Title: Mus musculus Fes Tyrosine-protein kinase Fes/Fps [P16879]

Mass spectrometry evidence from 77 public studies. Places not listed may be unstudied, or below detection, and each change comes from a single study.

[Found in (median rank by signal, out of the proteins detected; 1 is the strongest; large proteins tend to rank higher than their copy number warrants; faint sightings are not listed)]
- spinal cord macrophages  no. 1000 of 8400 (1 study)
- Hoxb8-derived neutrophils  no. 810 of 3900 (1 study)
- AML cells  no. 1100 of 5600 (1 study)
- synovial fluid cells  no. 810 of 3100 (1 study)
- bone marrow monocytes  no. 990 of 4100 (1 study)
- bone marrow neutrophils  no. 1200 of 4000 (3 studies, 670 to 2100)
- blood myeloid cells  no. 1400 of 6000 (1 study)
- lung neutrophils  no. 1200 of 4000 (2 studies, 650 to 1700)
- bone marrow inflammatory monocytes  no. 1800 of 6700 (1 study)
- bone marrow  no. 1800 of 6200 (3 studies, 1200 to 2100)
- preosteoclasts  no. 1700 of 5600 (1 study)
- blood progenitor cells  no. 2200 of 8300 (1 study)
- peritoneal macrophages  no. 2100 of 6800 (1 study)
- forearm bone  no. 2100 of 6400 (1 study)
- femur  no. 2100 of 6200 (1 study)
- N9 microglia  no. 2100 of 6300 (1 study)
- lineage-negative bone marrow cells  no. 1700 of 4000 (1 study)
- bone marrow-derived macrophages  no. 2100 of 6200 (8 studies, middle half 2000 to 2700)
- Ba/F3 cells  no. 1900 of 4900 (1 study)
- pelvis  no. 2200 of 6100 (1 study)
- BV-2 cells  no. 2500 of 7100 (2 studies, 420 to 4500)
- Hoxb8 progenitor cells  no. 2100 of 4800 (1 study)
- hematopoietic progenitor cells  no. 2500 of 6600 (1 study)
- alveolar macrophages  no. 2000 of 4000 (1 study)
- RAW264.7 cells  no. 2500 of 5500 (2 studies, 2300 to 2600)
- Hoxb8-derived macrophages  no. 2400 of 5100 (2 studies, 2000 to 2800)
- MutuDC cells  no. 2800 of 6400 (1 study)
- calvaria  no. 2400 of 4600 (1 study)
- bone marrow-derived dendritic cells  no. 2000 of 3200 (1 study)
- cultured microglia  no. 3000 of 7000 (1 study)
- splenic red pulp macrophages  no. 2900 of 6400 (1 study)
- peritoneal mast cells  no. 2500 of 4700 (1 study)
- mast cells  no. 3000 of 6600 (1 study)
- microglia  no. 2900 of 6300 (7 studies, 1900 to 3700)
- osteoclasts  no. 2300 of 3400 (1 study)
- J774A.1 cells  no. 3000 of 5900 (1 study)
- peritoneal exudate cells  no. 2700 of 4700 (1 study)
- immortalized macrophages  no. 2900 of 4900 (1 study)
- blood basophils  no. 2500 of 3700 (1 study)
- IMG microglial cells  no. 3700 of 7700 (2 studies, 3600 to 3800)
- kidney glomerulus  no. 4000 of 8800 (1 study)
- BMA3.1A7 cells  no. 3200 of 5500 (1 study)
- leukemia stem cells  no. 3400 of 6100 (2 studies, 2300 to 4600)
- liver sinusoidal endothelial cells  no. 3600 of 6500 (1 study)
- liver-recruited macrophages  no. 3100 of 4600 (1 study)
- bEnd.3 cells  no. 3600 of 5600 (1 study)
- subcutaneous white adipose tissue  no. 3800 of 5900 (2 studies, 3600 to 4000)
- spleen  no. 4600 of 8500 (4 studies, 4300 to 5000)
- gonadal white adipocytes  no. 4400 of 7600 (1 study)
- immortalized bone marrow-derived macrophages  no. 4100 of 6300 (1 study)
- cortical astrocytes  no. 4300 of 6500 (1 study)
- gonadal adipose tissue  no. 4300 of 6400 (1 study)
- visceral adipose tissue  no. 5300 of 8700 (1 study)
- embryonic fibroblasts  no. 4700 of 6700 (1 study)
- lung  no. 5200 of 7900 (5 studies, 4100 to 6700)
- brain  no. 5400 of 8300 (1 study)
- glomeruli  no. 6100 of 9700 (1 study)
- subcutaneous adipose tissue  no. 5800 of 8700 (1 study)

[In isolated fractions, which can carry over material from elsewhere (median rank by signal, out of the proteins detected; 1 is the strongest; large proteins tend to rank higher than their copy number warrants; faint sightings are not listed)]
- bone marrow neutrophils, neutrophil extracellular traps  no. 790 of 4600 (1 study)
- bone marrow neutrophils, neutrophil extracellular traps (Mus musculus with SFTS virus)  no. 1100 of 4200 (1 study)
- bone marrow, cytoplasm  no. 1700 of 7300 (1 study)

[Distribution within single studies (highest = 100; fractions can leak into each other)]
- bone marrow 100, gonadal adipose tissue 54, subcutaneous white adipose tissue 52, lung 41, down to stomach 17

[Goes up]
- quizartinib (24 h) vs untreated — mouse Ba/F3 cells expressing FLT3-ITD with the insertion in the juxtamembrane domain — 1.5-fold (n=4)
- medium from Atg7 knockout adipocytes vs medium from wild type adipocytes, both on high-fat diet — medium conditioned for 24 h by gonadal white adipose tissue adipocytes from high-fat-diet-fed mice — 1.5-fold (n=4)
- day 4 neutrophils vs day 0 progenitors, control cells — neutrophils differentiated from mouse Hoxb8 cells for 4 days vs mouse Hoxb8 cell-derived progenitors, before differentiation — 3.9-fold (n=3)
- CDAHFD vs regular chow — liver of mice — 1.9-fold (n=6)
- CCl4 vs olive oil control — liver of male C57BL/6 mice — 1.7-fold (n=3)
- imiquimod with vehicle gel vs vehicle gel only — back skin of adult mice — 1.9-fold (n=6)

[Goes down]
- Compound 27 Elovl1 inhibitor (7 days) vs vehicle — membrane fraction of bone marrow cells from INR leukemic mice co-cultured with bone marrow endothelial cells — 2.3-fold (n=3)
- LPS (24 h) vs untreated, in Kdm5b knockout cells — immortalized adult-derived mouse microglial (IMG) cells — 1.6-fold (n=3)
- Pam3CSK4 priming then transfected Kdo2-lipid A vs untreated — immortalized bone-marrow-derived macrophages from mice — 2.1-fold (n=3)
- AML1-ETO-driven vs MLL-AF9-driven leukemia — leukemia stem cell-enriched GFP+Kit+ bone marrow cells from mice transplanted with LSK cells transduced with an oncogene — 2.3-fold (n=4)
- NPLC0393 vs no NPLC0393, both with CCl4 — liver of male C57BL/6 mice — 1.6-fold (n=3)
- IL-4 vs untreated — cultured primary mouse mast cells — 2.6-fold (n=4)
- IgE and IL-4 vs untreated — cultured primary mouse mast cells — 2.8-fold (n=4)
- IgE and IL-33 vs untreated — cultured primary mouse mast cells — 1.8-fold (n=4)
- IL-4 and IL-33 vs untreated — cultured primary mouse mast cells — 2.6-fold (n=4)
- IgE, IL-4 and IL-33 vs untreated — cultured primary mouse mast cells — 3.5-fold (n=4)

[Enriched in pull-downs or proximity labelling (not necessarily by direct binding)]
- STAT1-BirA* vs BirA*-NLS control, untreated — streptavidin BioID pull-downs from doxycycline-induced BirA* fusion-expressing mouse RAW 264.7 macrophages — 2.7-fold (n=3)

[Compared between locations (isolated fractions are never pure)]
- lung vs liver, ZT10 — Mus musculus nuclear extract — 5-fold higher (n=3)
- pDC vs cDC1 — Mus musculus — 1.6-fold higher (n=4)